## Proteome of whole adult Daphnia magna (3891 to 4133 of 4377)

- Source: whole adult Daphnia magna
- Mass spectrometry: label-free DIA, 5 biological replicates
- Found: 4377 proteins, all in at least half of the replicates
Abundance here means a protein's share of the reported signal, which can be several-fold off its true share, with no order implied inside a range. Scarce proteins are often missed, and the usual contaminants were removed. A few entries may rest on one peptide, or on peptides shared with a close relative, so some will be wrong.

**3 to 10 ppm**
Uncharacterized protein (APZ42_001402) [A0A164J0F4]; Fibulin 1 and (APZ42_001912) [A0A162CZM6]; 4-coumarate--CoA ligase 3 (APZ42_002066) [A0A0P4Z120]; Uncharacterized protein (APZ42_003898) [A0A162F1B8]; Putative Endocuticle structural glycoprotein SgAbd-1 (APZ42_004954) [A0A162BZC1]; Putative Calcium-activated chloride channel regulator 1/sw (APZ42_005731) [A0A162CSW4]; Receptor expression-enhancing protein (APZ42_006196) [A0A0P5EEI3]; Programmed cell death 6-interacting protein (APZ42_008239) [A0A164ESN6].
Protein kinase domain-containing protein (APZ42_008389) [A0A164ENU4]; Ubiquitin fusion degradation protein 1 (APZ42_008911) [A0A164EBX0]; Uncharacterized protein (APZ42_010582) [A0A164DBF2]; Rab3 GTPase-activating protein catalytic subunit (APZ42_010855) [A0A0P5BNM4]; AT15442p (APZ42_010894) [A0A0P5CD95]; Abl interactor (APZ42_010901) [A0A0N7ZK94]; F-box only 22 protein (APZ42_011000) [A0A0P5C2G6]; Low affinity cationic amino acid transporter 2 (APZ42_011036) [A0A162T4M9].
Ubiquitin carboxyl-terminal hydrolase 47 (APZ42_011380) [A0A162CZ44]; GAS2 1-like protein (APZ42_011395) [A0A162SN11]; Uncharacterized protein (APZ42_011681) [A0A0P5A3H1]; Serine hydrolase-like protein (APZ42_011682) [A0A162SXS2]; Ubiquitin protein 4A (APZ42_011695) [A0A162SWQ0]; Rabankyrin-5 (APZ42_011964) [A0A162SBW1]; U3 small nucleolar RNA-interacting protein (APZ42_012038) [A0A0P5YEX7]; Precursor RNA processing 3 (APZ42_012049) [A0A162S1M3].
Transmembrane and coiled-coil domains protein 3 (APZ42_012619) [A0A162RMH6]; Dephospho-CoA kinase domain-containing protein (APZ42_013137) [A0A162R153]; DNA-directed RNA polymerase subunit beta (APZ42_013205) [A0A162R4L9]; Sodium/potassium-transporting ATPase subunit alpha (APZ42_013260) [A0A162R568]; Copper transporter (APZ42_013270) [A0A162R0J0]; Zwilch (APZ42_013274) [A0A0P5UIS9]; Peptidylamidoglycolate lyase (APZ42_013361) [A0A162QXV7]; Fatty-acid amide hydrolase (APZ42_013395) [A0A0P5FYU5].
Putative MAM domain-containing glycosylphosphatidylinositol anchor protein (APZ42_013402) [A0A162QYH1]; U4/U6.U5 tri-snRNP-associated protein (APZ42_013619) [A0A0P5CVE7]; Glucosylceramidase (APZ42_013662) [A0A0P5D4A0]; tRNA pseudouridine(55) synthase (APZ42_013671) [A0A0P5VMG4]; RNA helicase (APZ42_013893) [A0A0P5QEU8]; Syntaxin-6 (APZ42_014065) [A0A0P5K8X5]; Mannanase (APZ42_014102) [A0A162Q8J5]; UDP-glucuronosyltransferase (APZ42_014349) [A0A162Q7R7].
Putative NADPH oxidase 5 (APZ42_014545) [A0A162PSX8]; D-beta-hydroxybutyrate dehydrogenase, mitochondrial (APZ42_014556) [A0A0P5TGC8]; Putative Splicing factor U2af 38 kDa subunit (APZ42_014755) [A0A162PKZ1]; Phosphopantothenoylcysteine decarboxylase (APZ42_014992) [A0A162P3C9]; tRNA (guanine(26)-N(2))-dimethyltransferase (APZ42_015153) [A0A162P8F3]; Sushi (APZ42_015379) [A0A0P5YTE3]; SEC14 protein 2 (APZ42_015852) [A0A162NDX5]; Cytochrome c oxidase assembly protein (APZ42_015860) [A0A0P5ZIB0].
DNA topoisomerase (APZ42_015932) [A0A162NGX0]; CUB domain-containing protein (APZ42_015947) [A0A162NGF7]; Uncharacterized protein (APZ42_016010) [A0A162NIH5]; Cystatin domain-containing protein (APZ42_016066) [A0A0P4YWA2]; Putative Nucleolar pre-ribosomal-associated protein 1 (APZ42_016091) [A0A162NMQ5]; Neutral sphingomyelinase (APZ42_016108) [A0A0P5E581]; Putative Transmembrane protein 209 (APZ42_016315) [A0A0P5TAP8]; Putative RE51744p (APZ42_016415) [A0A0P5XK44].
Lysyl oxidase protein 4 (APZ42_016442) [A0A165AFU1]; BHLH domain-containing protein (APZ42_016446) [A0A165AF52]; Putative DNA double-strand break repair Rad50 ATPase (APZ42_016452) [A0A0N8D396]; Dynamin-binding protein (APZ42_016707) [A0A165A3S6]; Centrosome-associated Zinc finger protein CP190 (APZ42_016708) [A0A165A3P9]; D-aspartate oxidase (APZ42_016804) [A0A165A6D6]; Chymotrypsin protease CTRL-1-like protein (APZ42_017219) [A0A164ZQ37]; STE20 serine/threonine-protein kinase (APZ42_017327) [A0A164ZT33].
C1qdc1-like protein (APZ42_017344) [A0A164ZU64]; Interferon regulatory factor 2-binding protein 2-A (APZ42_017702) [A0A164ZN74]; DNA-directed RNA polymerase (APZ42_017703) [A0A164ZN62]; Sperm-associated antigen (APZ42_017740) [A0A0P5SS69]; Syntaxin-binding 5-like protein (APZ42_017788) [A0A164ZKM6]; Procollagen-proline 4-dioxygenase (APZ42_017879) [A0A0P5Y4R1]; Translational activator of cytochrome c oxidase 1 (APZ42_017938) [A0A164ZF14]; Uncharacterized protein (APZ42_018050) [A0A0P5D6R3].
Fibulin 1 and (APZ42_018310) [A0A164Z739]; Uncharacterized protein (APZ42_018328) [A0A164Z418]; Selenoprotein S (APZ42_018347) [A0A0N8B5M9]; Alanine--tRNA ligase (APZ42_018352) [A0A164Z529]; TBC1 domain family member 13 (APZ42_018706) [A0A0P5PJY4]; DNA primase (APZ42_018756) [A0A0N8CZE9]; Sushi domain-containing protein (APZ42_018757) [A0A164YT10]; Golgin subfamily A member 6 protein (APZ42_018989) [A0A0N7ZTH4].
N4-beta-N-acetylglucosaminyl-L-asparaginase (APZ42_018993) [A0A164YZ61]; Transmembrane protein 9 (APZ42_019014) [A0A0P5ZIB1]; Cytoplasmic protein NCK1 (APZ42_019019) [A0A0P4XJV0]; Liprin-beta-2 (APZ42_019062) [A0A0P5SKZ0]; Ubiquitin-like protein (APZ42_019073) [A0A164YN71]; Putative GRIP and coiled-coil domain-containing protein 2 (APZ42_019261) [A0A0P5AUK4]; Regulator of microtubule dynamics protein 1 (APZ42_019317) [A0A164YHU9]; Putative Vacuolar protein sorting-associated protein 37B (APZ42_019584) [A0A0N8DQ57].
Fumarylacetoacetate hydrolase domain-containing protein 2A (APZ42_019663) [A0A0P5T3G7]; Phosphatidylinositol-3-phosphate phosphatase (APZ42_019861) [A0A164XT59]; Synaptojanin-1 (APZ42_020514) [A0A164X659]; Protocadherin wing polarity protein stan (APZ42_020539) [A0A164X6R0]; 40S ribosomal protein S15 (APZ42_020698) [A0A164XBN6]; Acyltransferase (APZ42_020801) [A0A164XEG2]; Msta protein (APZ42_020931) [A0A164X4A4]; Leucine carboxyl methyltransferase 1 (APZ42_021139) [A0A0P5XDZ0].
Sulfotransferase family cytosolic 1B member (APZ42_021181) [A0A0P5Z7Z6]; Putative cAMP-dependent protein kinase type II regulatory subunit (APZ42_021308) [A0A164WSU3]; ORM1 1-like protein (APZ42_021417) [A0A164WNH1]; Mid1-interacting protein (APZ42_021487) [A0A0P5XSV5]; Chorion peroxidase (APZ42_021737) [A0A0P5S9E1]; tRNA (guanine-N(7)-)-methyltransferase non-catalytic subunit (APZ42_021779) [A0A164WCM6]; I-kappa-B kinase (APZ42_022056) [A0A0P5B9C1]; Glycosylphosphatidylinositol anchor attachment 1 (APZ42_022106) [A0A0P5XMC8].
Uncharacterized protein (APZ42_022119) [A0A0P5UB70]; Complex I intermediate-associated protein 30, mitochondrial (APZ42_022150) [A0A0P5ZT23]; Uncharacterized protein (APZ42_022244) [A0A0P5WTS4]; Golgin-84 (APZ42_022285) [A0A0N8DCY0]; Actin-related protein (APZ42_022286) [A0A0N8D2A5]; Cytochrome p450 (APZ42_022368) [A0A164VG43]; No child left behind (APZ42_022381) [A0A164VH10]; 39S ribosomal protein L23, mitochondrial (APZ42_022469) [A0A0P5E0N8].
G protein-coupled receptor kinase (APZ42_022515) [A0A0P6G8F0]; Calcium-binding mitochondrial carrier protein SCaMC-1 (APZ42_022785) [A0A0P5XXW3]; Plexin-A4 (APZ42_023394) [A0A0P6EDT8]; DnaJ subfamily C member (APZ42_023589) [A0A0P5JZZ2]; Putative XIAP-associated factor 1 (APZ42_023711) [A0A164UQM8]; Transmembrane protein 68 (APZ42_023763) [A0A164U3X7]; Pantothenate kinase 4 (APZ42_023768) [A0A164U523]; B(0,+)-type amino acid transporter (APZ42_023877) [A0A164U7T4].
HEAT repeat-containing protein 1 (APZ42_023951) [A0A164UC87]; Secreted protein (APZ42_024006) [A0A0P5F7I7]; Rhomboid-related protein 2 (APZ42_024070) [A0A164UF00]; Putative C1q and tumor necrosis factor-related protein 2 (APZ42_024259) [A0A164UL39]; Putative CCR4-NOT transcription complex subunit (APZ42_024544) [A0A162DF00]; Protein TSSC1 (APZ42_024768) [A0A164TS53]; Coiled-coil domain-containing protein (APZ42_024780) [A0A0N8E6R9]; Ubiquitin carboxyl-terminal hydrolase 1 (APZ42_025178) [A0A164TDL3].
Protein farnesyltransferase subunit beta (APZ42_025328) [A0A164T713]; dTMP kinase (APZ42_025332) [A0A0P6AG71]; Uncharacterized protein (APZ42_025427) [A0A164T2F4]; SECA_MOTOR_DEAD domain-containing protein (APZ42_025445) [A0A164T1H5]; MIP18 family protein (APZ42_025449) [A0A0P5W6K7]; Putative PDZ domain-containing protein bbg-lp10 (APZ42_025686) [A0A164SSG6]; Protein CLP1 homolog (APZ42_025758) [A0A0P5ZAU3]; CRAL-TRIO domain-containing protein (APZ42_025794) [A0A164SR63].
ANK_REP_REGION domain-containing protein (APZ42_025857) [A0A164SP11]; HP domain-containing protein (APZ42_026046) [A0A164SIS4]; Uncharacterized protein (APZ42_026203) [A0A162DBH6]; 4-trimethylaminobutyraldehyde dehydrogenase (APZ42_026291) [A0A162EDM9]; Peroxin-7 (APZ42_026298) [A0A164SC99]; Disks large-associated protein (APZ42_026450) [A0A0P5URT0]; Putative SUN domain-containing protein 1 (APZ42_026610) [A0A164S3V6]; Sepiapterin reductase (APZ42_026783) [A0A164RXF6].
Exportin-T (APZ42_026805) [A0A0N7ZZ82]; Holocytochrome c-type synthase (APZ42_026809) [A0A0P5UKS2]; Peptidase S1 domain-containing protein (APZ42_026941) [A0A164RT15]; Prkc apoptosis wt1 regulator protein (APZ42_026979) [A0A164RVD9]; PRL-1 phosphatase (APZ42_027037) [A0A162D9R9]; Dna repair and recombination protein rad54 (APZ42_027042) [A0A0P4ZA98]; Platelet-activating factor acetylhydrolase IB subunit beta (APZ42_027124) [A0A0P5E1M7]; Exosome component (APZ42_027194) [A0A0P5V1U6].
Uncharacterized protein (APZ42_027243) [A0A164RFG9]; Golgi resident protein GCP60 (APZ42_027259) [A0A0P5E1R4]; Potassium channel subfamily K member (APZ42_027384) [A0A0P5Z8N4]; ATP-dependent (S)-NAD(P)H-hydrate dehydratase (APZ42_027388) [A0A0P5W5Q4]; ATPase inhibitor, mitochondrial (APZ42_027414) [A0A164RL10]; Gata transcription factor gatad (APZ42_027433) [A0A0P5CF00]; Chaoptin (APZ42_027528) [A0A162D8R3]; FCH domain only protein 2 (APZ42_028067) [A0A164QUI1].
Putative Vesicle-associated membrane protein 8 (APZ42_028099) [A0A164QTH6]; Uncharacterized protein (APZ42_028216) [A0A164QKJ9]; Metastasis-associated protein MTA1 (APZ42_028242) [A0A0P5UUK1]; Regulation of nuclear pre-mRNA domain-containing protein 1B (APZ42_028253) [A0A164QLS6]; Maelstrom (APZ42_028284) [A0A0P5WTB4]; Dihydroxyacetone phosphate acyltransferase (APZ42_028285) [A0A164QNW4]; Tafazzin family protein (APZ42_028298) [A0A0P5UAS6]; Cell growth-regulating nucleolar protein (APZ42_028360) [A0A0N8BIM4].
Phosphatidylinositol 4-kinase alpha (APZ42_028565) [A0A164Q695]; Nucleolar protein 11 (APZ42_028568) [A0A164Q6N7]; Trafficking protein particle complex subunit 11 (APZ42_028573) [A0A164Q6D8]; WD repeat-containing protein 18 (APZ42_028585) [A0A164Q6L8]; uS12 prolyl 3-hydroxylase (APZ42_028743) [A0A164QCI1]; COP9 signalosome complex subunit 7a (APZ42_029035) [A0A164PZ43]; Mucin-5AC (APZ42_029432) [A0A164PJL5]; Neutral and basic amino acid transport protein rBAT (APZ42_029462) [A0A164PKK1].
Superkiller viralicidic activity 2 2 (APZ42_029500) [A0A164PND2]; ABC transporter (APZ42_029502) [A0A0P4XS94]; Putative Ubiquitin conjugation factor E4 A (APZ42_029534) [A0A0P5FB11]; Beta-catenin 1-like protein (APZ42_029538) [A0A0P5DHR4]; Putative Testis-expressed sequence 10 protein (APZ42_029543) [A0A0P5B8L3]; ER membrane protein complex subunit 6 (APZ42_029680) [A0A164PEL6]; Unextended (APZ42_029690) [A0A164PDX5]; Protein kinase domain-containing protein (APZ42_030023) [A0A164P4F6].
Uncharacterized protein (APZ42_030387) [A0A162D332]; Longevity assurance factor 1 lag1 (APZ42_030445) [A0A0N8E3I7]; Alpha-1,3-mannosyl-glycoprotein 4-beta-N-acetylglucosaminyltransferase B (APZ42_030511) [A0A164NLH0]; Uncharacterized protein (APZ42_030585) [A0A164NN99]; L-xylulose reductase (APZ42_030734) [A0A164NGQ8]; DOMON domain-containing protein (APZ42_030759) [A0A164NAI5]; Uncharacterized protein (APZ42_030901) [A0A164NFN2]; Cyclin-Q (APZ42_030962) [A0A0P5VQF5].
Bis(5'-adenosyl)-triphosphatase ENPP4 (APZ42_030963) [A0A0P5C9B5]; Pre-mRNA-splicing factor 38 (APZ42_030969) [A0A164N7J1]; Putative Vascular cell adhesion protein 1 (APZ42_031206) [A0A164N0Z1]; Cleavage and polyadenylation specificity factor subunit (APZ42_031667) [A0A0P5ZCM9]; Glutamate-gated chloride channel (APZ42_031734) [A0A164MLV3]; Uncharacterized protein (APZ42_031738) [A0A164ML94]; FH2 domain-containing protein (APZ42_031876) [A0A164MD01]; Cullin-2 (APZ42_031955) [A0A164MF21].
Smoothelin protein 2 (APZ42_032078) [A0A164MAI5]; Alkaline phosphatase (APZ42_032150) [A0A0P4WZL1]; Peptidylprolyl isomerase domain and WD repeat-containing protein (APZ42_032301) [A0A0P6H993]; Casein kinase I (APZ42_032456) [A0A164LKW0]; Glucosyl/glucuronosyl transferases (APZ42_032457) [A0A0P5F5R2]; Cytochrome P450 (APZ42_032459) [A0A164LK72]; Ceramide transfer protein (APZ42_032514) [A0A164LLT3]; Succinate dehydrogenase assembly factor 2, mitochondrial (APZ42_032522) [A0A0P5U913].
Putative Tudor domain-containing protein 1 (APZ42_032635) [A0A0P5XN12]; Uncharacterized protein (APZ42_032638) [A0A164LS83]; Fumble-like protein (APZ42_032639) [A0A0P5DK84]; Pre-mRNA branch site p14 protein (APZ42_032652) [A0A0P5FHD0]; L-serine-phosphatidylethanolamine phosphatidyltransferase (APZ42_032862) [A0A0P5UPI4]; RNA exonuclease 4 (APZ42_033200) [A0A0P5MR56]; Alpha-1,4-N-acetylglucosaminyltransferase (APZ42_033290) [A0A164L7U4]; Adenylyltransferase and sulfurtransferase MOCS3 homolog (APZ42_033481) [A0A164L0V4].
Ubiquitin carboxyl-terminal hydrolase (APZ42_033706) [A0A0P5ZI07]; Phosphofurin acidic cluster sorting protein (APZ42_033732) [A0A0P5ZI65]; Glycerol kinase 5 (APZ42_033738) [A0A164KVD6]; Ubiquitinyl hydrolase 1 (APZ42_033875) [A0A164KPG4]; SECA_MOTOR_DEAD domain-containing protein (APZ42_034036) [A0A164KI17]; Putative U5 small nuclear ribonucleoprotein 200 kDa helicase (APZ42_034079) [A0A164KGM9]; Beta-1,4-galactosyltransferase (APZ42_034089) [A0A0N8AFV4]; Syndecan (APZ42_034345) [A0A0N8CF60].
Methyltransferase TARBP1 (APZ42_034385) [A0A0P6C8V0]; Coiled-coil and C2 domain-containing 1-like protein (APZ42_034501) [A0A164K2M1]; Lysine ketoglutarate reductase (EOG090X0141) [A0A4Y7MF71]; Kinesin-like protein (EOG090X014G) [A0A4Y7MG19]; Exocyst complex component (EOG090X01NK) [A0A0P5USB6]; Elongator complex protein 3 (EOG090X02DF) [A0A0P5V1K2]; GlcNAc-1-P transferase (EOG090X07N9) [A0A4Y7MNA8]; EOG090X08JJ (EOG090X08JJ) [A0A4Y7MKV5].
Mitochondrial fission factor (EOG090X08OG) [A0A4Y7MLQ2]; CCR4-NOT transcription complex subunit 9 (EOG090X09A7) [A0A164L5M9]; Vacuolar-sorting protein SNF8 (EOG090X09XM) [A0A0P5KQR4]; EOG090X0AKT (EOG090X0AKT) [A0A0P5Z3G2]; U3 small nucleolar ribonucleoprotein protein IMP3 (EOG090X0APJ) [A0A0P5SRR7]; Mitochondrial inner membrane protease ATP23 (EOG090X0CKN) [A0A0N8DA16]; EOG090X0CST (EOG090X0CST) [A0A0P5HWP1]; Large ribosomal subunit protein mL45 (EOG090X0DDP) [A0A4Y7MRT5].
EOG090X0DHL (EOG090X0DHL) [A0A4Y7MEF9]; Protein MAK16 homolog (EOG090X0F8M) [A0A0P5ZLN5]; 39S ribosomal protein L48 (EOG090X0MUO) [A0A162CC62].